# Mus musculus Ppard Peroxisome proliferator-activated receptor delta

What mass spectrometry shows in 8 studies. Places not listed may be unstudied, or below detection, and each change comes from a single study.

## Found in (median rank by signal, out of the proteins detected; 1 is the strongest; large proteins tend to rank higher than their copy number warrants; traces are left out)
spinal cord macrophages  no. 1100 of 8400 (1 study)
cultured microglia  no. 2900 of 7000 (1 study)
kidney glomerulus  no. 4600 of 8800 (1 study)
colon  no. 5200 of 8800 (1 study)

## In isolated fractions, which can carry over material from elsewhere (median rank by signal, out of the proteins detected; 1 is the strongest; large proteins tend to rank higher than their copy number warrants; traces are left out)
brain microvessels, microvascular fragments  no. 1800 of 9100 (1 study)

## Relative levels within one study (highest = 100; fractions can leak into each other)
cultured microglia 100, BV-2 cells 8, microglia 2

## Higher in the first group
primary B cells from mouse lymph nodes; activated vs naive: quantified only in Activated control (n=3)
mouse embryonic stem cells (E14TG2a) differentiated towards epiblast-like cells; 24 h of epiblast-like cell induction vs untreated: 4.1× (n=4)
mouse embryonic stem cells (E14TG2a) differentiated towards epiblast-like cells; 48 h of epiblast-like cell induction vs untreated: 3× (n=4)
mouse embryonic stem cells (E14TG2a) differentiated towards epiblast-like cells; 72 h of epiblast-like cell induction vs untreated: 2.7× (n=4)

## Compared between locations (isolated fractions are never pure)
Mus musculus; brain capillary fraction vs whole brain lysate: quantified only in brain capillaries (n=4)